== Bacillus subtilis ywrC Uncharacterized HTH-type transcriptional regulator YwrC [O05217] ==

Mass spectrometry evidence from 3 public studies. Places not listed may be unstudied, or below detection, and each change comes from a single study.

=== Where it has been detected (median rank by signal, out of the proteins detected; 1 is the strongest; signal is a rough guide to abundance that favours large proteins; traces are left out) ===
spores and germinating cells  #910 of 1500 (1 study)
cultured cells  #1300 of 2200 (1 study)

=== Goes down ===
Bacillus subtilis PY79 wild-type cells | 3% ethanol (60 min) vs untreated | 1.8× (n=3)
Bacillus subtilis PY79 cells with stop codons in rsbRA and rsbS and deletion of other stressosome components | 3% ethanol (60 min) vs untreated, in rsbRA/rsbS stop-codon strain | quantified only in Stop untreated (n=3)